Title: 5577809 (Coproporphyrinogen oxidase) in Aedes aegypti

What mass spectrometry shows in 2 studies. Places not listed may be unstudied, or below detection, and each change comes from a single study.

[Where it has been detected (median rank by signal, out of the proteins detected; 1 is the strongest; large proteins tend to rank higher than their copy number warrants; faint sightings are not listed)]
  midgut — #560 of 2900 (1 study)
  Aag-2 cells — #530 of 1400 (1 study)
  Aag-2 cells (Aedes aegypti with Chikungunya virus) — #560 of 1300 (1 study)